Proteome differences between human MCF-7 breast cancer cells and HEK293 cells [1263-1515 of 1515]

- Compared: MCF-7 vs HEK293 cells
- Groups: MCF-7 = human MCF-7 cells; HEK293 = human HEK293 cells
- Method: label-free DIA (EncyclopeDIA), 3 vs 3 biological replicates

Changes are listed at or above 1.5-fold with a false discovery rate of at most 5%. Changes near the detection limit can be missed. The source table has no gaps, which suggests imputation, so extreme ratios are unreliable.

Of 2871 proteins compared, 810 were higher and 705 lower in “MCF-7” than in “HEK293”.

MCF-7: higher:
- CBS: 1.8×, 3/3 agree
- TMED7: 1.8×, 3/3 agree
- RUFY1: 1.8×, 3/3 agree
- TSEN34: 1.8×, 3/3 agree
- CHMP3: 1.8×, 3/3 agree
- CAST: 1.8×, 3/3 agree
- TRIP6: 1.8×, 3/3 agree
- CNBP: 1.8×, 3/3 agree
- SAR1B: 1.8×, 3/3 agree
- SCRIB: 1.8×, 3/3 agree
- OCIAD2: 1.8×, 3/3 agree
- OTUD6B: 1.8×, 3/3 agree
- ACOT13: 1.8×, 3/3 agree
- OAS3: 1.8×, 3/3 agree
- STIP1: 1.8×, 3/3 agree
- UQCRC1: 1.8×, 3/3 agree
- ACTA2: 1.8×, 3/3 agree
- ETHE1: 1.8×, 3/3 agree
- ERAP1: 1.8×, 3/3 agree
- GMPR2: 1.8×, 3/3 agree
- SEC16A: 1.8×, 3/3 agree
- NDUFV2: 1.8×, 3/3 agree
- CTNND1: 1.8×, 3/3 agree
- JUP: 1.8×, 3/3 agree
- TAP1: 1.8×, 3/3 agree
- SERPINB1: 1.8×, 3/3 agree
- NUMA1: 1.8×, 3/3 agree
- HADH: 1.8×, 3/3 agree
- VPS33B: 1.8×, 3/3 agree
- PSMB1: 1.8×, 3/3 agree
- SIL1: 1.7×, 3/3 agree
- PYM1: 1.7×, 3/3 agree
- LPP: 1.7×, 3/3 agree
- PSMB7: 1.7×, 3/3 agree
- MRPS18B: 1.7×, 3/3 agree
- ACTR2: 1.7×, 3/3 agree
- CBX1: 1.7×, 3/3 agree
- PFKP: 1.7×, 3/3 agree
- CYRIB: 1.7×, 3/3 agree
- NDUFV1: 1.7×, 3/3 agree
- SF3B4: 1.7×, 3/3 agree
- RAB7A: 1.7×, 3/3 agree
- BZW1: 1.7×, 3/3 agree
- RPN1: 1.7×, 3/3 agree
- APRT: 1.7×, 3/3 agree
- CTBP1: 1.7×, 3/3 agree
- ACTR3: 1.7×, 3/3 agree
- NELFA: 1.7×, 3/3 agree
- GALK1: 1.7×, 3/3 agree
- PPIB: 1.7×, 3/3 agree
- PRPF4: 1.7×, 3/3 agree
- AP2A2: 1.7×, 3/3 agree
- HMGB2: 1.7×, 3/3 agree
- POP1: 1.7×, 3/3 agree
- PAFAH1B3: 1.7×, 3/3 agree
- ATL2: 1.7×, 3/3 agree
- PDCD10: 1.7×, 3/3 agree
- DNAJB12: 1.7×, 3/3 agree
- ANP32B: 1.7×, 3/3 agree
- TOMM6: 1.7×, 3/3 agree
- GAPDH: 1.7×, 3/3 agree
- NEDD8: 1.7×, 3/3 agree
- TERF2IP: 1.7×, 3/3 agree
- TECR: 1.7×, 3/3 agree
- C11orf98: 1.7×, 3/3 agree
- DLD: 1.7×, 3/3 agree
- PSMA5: 1.7×, 3/3 agree
- TMEM43: 1.7×, 3/3 agree
- SLC7A1: 1.7×, 3/3 agree
- SCRN1: 1.7×, 3/3 agree
- A0A0B4J2D5: 1.7×, 3/3 agree
- CD59: 1.7×, 3/3 agree
- MTHFD1: 1.7×, 3/3 agree
- TXNDC5: 1.7×, 3/3 agree
- ATP2A1: 1.7×, 3/3 agree
- ADAM10: 1.7×, 3/3 agree
- SLC25A5: 1.7×, 3/3 agree
- COX7C: 1.7×, 3/3 agree
- ARPC4: 1.7×, 3/3 agree
- NSDHL: 1.7×, 3/3 agree
- CELF1: 1.7×, 3/3 agree
- NDUFS1: 1.7×, 3/3 agree
- LAGE3: 1.7×, 3/3 agree
- HP1BP3: 1.7×, 3/3 agree
- RPN2: 1.7×, 3/3 agree
- UGGT1: 1.6×, 3/3 agree
- PRPF6: 1.6×, 3/3 agree
- MT-CO2: 1.6×, 3/3 agree
- OTUB1: 1.6×, 3/3 agree
- TBL2: 1.6×, 3/3 agree
- GNAI3: 1.6×, 3/3 agree
- ATP1A1: 1.6×, 3/3 agree
- EMC1: 1.6×, 3/3 agree
- LEMD2: 1.6×, 3/3 agree
- FYCO1: 1.6×, 3/3 agree
- SEC23B: 1.6×, 3/3 agree
- WARS1: 1.6×, 3/3 agree
- GIPC1: 1.6×, 3/3 agree
- MYO6: 1.6×, 3/3 agree
- WDR1: 1.6×, 3/3 agree
- SFXN1: 1.6×, 3/3 agree
- RAB2B: 1.6×, 3/3 agree
- PRPF3: 1.6×, 3/3 agree
- MRPS7: 1.6×, 3/3 agree
- PPME1: 1.6×, 3/3 agree
- BOLA2: 1.6×, 3/3 agree
- AIP: 1.6×, 3/3 agree
- CDC42BPG: 1.6×, 3/3 agree
- PPM1B: 1.6×, 3/3 agree
- ARPC2: 1.6×, 3/3 agree
- PFKM: 1.6×, 3/3 agree
- EPHX1: 1.6×, 3/3 agree
- PSMA6: 1.6×, 3/3 agree
- ERO1A: 1.6×, 3/3 agree
- RTN4: 1.6×, 3/3 agree
- KDM1A: 1.6×, 3/3 agree
- GLUD1: 1.6×, 3/3 agree
- MTDH: 1.6×, 3/3 agree
- KRT7: 1.6×, 3/3 agree
- HEBP1: 1.6×, 3/3 agree
- SART1: 1.6×, 3/3 agree
- APEH: 1.6×, 3/3 agree
- PSMD6: 1.6×, 3/3 agree
- PSMA1: 1.6×, 3/3 agree
- TPT1: 1.6×, 3/3 agree
- NUCB2: 1.6×, 3/3 agree
- ATP2B1: 1.6×, 3/3 agree
- GAPVD1: 1.6×, 3/3 agree
- FASN: 1.6×, 3/3 agree
- MRPS21: 1.6×, 3/3 agree
- KAT7: 1.6×, 3/3 agree
- COPB2: 1.6×, 3/3 agree
- COX4I1: 1.6×, 3/3 agree
- PPP1R14B: 1.6×, 3/3 agree
- CHMP2B: 1.6×, 3/3 agree
- GGCT: 1.6×, 3/3 agree
- METAP1: 1.6×, 3/3 agree
- CCAR2: 1.6×, 3/3 agree
- PSMA7: 1.6×, 3/3 agree
- RAP1BL: 1.6×, 3/3 agree
- TALDO1: 1.6×, 3/3 agree
- DNM2: 1.6×, 3/3 agree
- PRKCSH: 1.6×, 3/3 agree
- EEF1D: 1.6×, 3/3 agree
- SEC23A: 1.6×, 3/3 agree
- PIP4K2C: 1.6×, 3/3 agree
- ATG7: 1.6×, 3/3 agree
- SMARCD2: 1.6×, 3/3 agree
- PGK1: 1.6×, 3/3 agree
- RAB18: 1.6×, 3/3 agree
- CLTCL1: 1.5×, 3/3 agree
- TOMM70: 1.5×, 3/3 agree
- PYGL: 1.5×, 3/3 agree
- SUCLA2: 1.5×, 3/3 agree
- VDAC1: 1.5×, 3/3 agree
- COX5A: 1.5×, 3/3 agree
- RNH1: 1.5×, 3/3 agree
- TRIM28: 1.5×, 3/3 agree
- MIX23: 1.5×, 3/3 agree
- IPO4: 1.5×, 3/3 agree
- CPSF7: 1.5×, 3/3 agree
- SLC39A7: 1.5×, 3/3 agree
- GANAB: 1.5×, 3/3 agree
- AP2B1: 1.5×, 3/3 agree
- LARP4B: 1.5×, 3/3 agree
- CBX5: 1.5×, 3/3 agree
- GSR: 1.5×, 3/3 agree
- RPRD1B: 1.5×, 3/3 agree
- ARF3: 1.5×, 3/3 agree
- GOLPH3: 1.5×, 3/3 agree
- DDB1: 1.5×, 3/3 agree
- RAB11A: 1.5×, 3/3 agree
- HCCS: 1.5×, 3/3 agree
- GMPPB: 1.5×, 3/3 agree
- SCP2: 1.5×, 3/3 agree
- ARL8A: 1.5×, 3/3 agree
- RELA: 1.5×, 3/3 agree
- DDX24: 1.5×, 3/3 agree
- GRHPR: 1.5×, 3/3 agree

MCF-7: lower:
- NPEPPS: 1.6×, 3/3 agree
- DPYSL2: 1.6×, 3/3 agree
- SARS2: 1.6×, 3/3 agree
- NUP54: 1.6×, 3/3 agree
- UTP15: 1.6×, 3/3 agree
- PDCL3: 1.6×, 3/3 agree
- RHOA: 1.6×, 3/3 agree
- EIF3F: 1.6×, 3/3 agree
- EFL1: 1.6×, 3/3 agree
- SAMM50: 1.6×, 3/3 agree
- RFC2: 1.6×, 3/3 agree
- RPL8: 1.6×, 3/3 agree
- RRP1: 1.6×, 3/3 agree
- ORC3: 1.6×, 3/3 agree
- VPS4B: 1.6×, 3/3 agree
- CIZ1: 1.6×, 3/3 agree
- SNW1: 1.6×, 3/3 agree
- ANAPC4: 1.6×, 3/3 agree
- MAT2B: 1.6×, 3/3 agree
- GSK3A: 1.6×, 3/3 agree
- ADD1: 1.6×, 3/3 agree
- RPS23: 1.6×, 3/3 agree
- PARVA: 1.6×, 3/3 agree
- NUP153: 1.6×, 3/3 agree
- XPO5: 1.6×, 3/3 agree
- TNPO1: 1.6×, 3/3 agree
- MAT2A: 1.6×, 3/3 agree
- SSB: 1.6×, 3/3 agree
- RPL19: 1.6×, 3/3 agree
- EIF3J: 1.6×, 3/3 agree
- SRPK2: 1.6×, 3/3 agree
- ACADM: 1.6×, 3/3 agree
- KRI1: 1.6×, 3/3 agree
- DNMT1: 1.6×, 3/3 agree
- ALYREF: 1.6×, 3/3 agree
- SRSF11: 1.6×, 3/3 agree
- CCDC43: 1.5×, 3/3 agree
- CAD: 1.5×, 3/3 agree
- SMC1A: 1.5×, 3/3 agree
- FHL2: 1.5×, 3/3 agree
- CHAMP1: 1.5×, 3/3 agree
- PRDX3: 1.5×, 3/3 agree
- MIA3: 1.5×, 3/3 agree
- CRKL: 1.5×, 3/3 agree
- EBNA1BP2: 1.5×, 3/3 agree
- ARHGDIA: 1.5×, 3/3 agree
- SMU1: 1.5×, 3/3 agree
- DRG1: 1.5×, 3/3 agree
- OGA: 1.5×, 3/3 agree
- PACSIN2: 1.5×, 3/3 agree
- GNL3: 1.5×, 3/3 agree
- NUP37: 1.5×, 3/3 agree
- EIF5B: 1.5×, 3/3 agree
- UHRF1: 1.5×, 3/3 agree
- PPP5C: 1.5×, 3/3 agree
- DIP2B: 1.5×, 3/3 agree
- IPO7: 1.5×, 3/3 agree
- HNRNPA1L3: 1.5×, 3/3 agree
- SSRP1: 1.5×, 3/3 agree
- EIF3H: 1.5×, 3/3 agree
- DNAJA2: 1.5×, 3/3 agree
- EXOSC1: 1.5×, 3/3 agree
- GCN1: 1.5×, 3/3 agree
- DDX18: 1.5×, 3/3 agree
- AAMP: 1.5×, 3/3 agree
- ROCK2: 1.5×, 3/3 agree
- PPA1: 1.5×, 3/3 agree
- NUP210: 1.5×, 3/3 agree
- SBDS: 1.5×, 3/3 agree
- GLOD4: 1.5×, 3/3 agree
- PQBP1: 1.5×, 3/3 agree
- CDC73: 1.5×, 3/3 agree
- EDC4: 1.5×, 3/3 agree
- FDFT1: 1.5×, 3/3 agree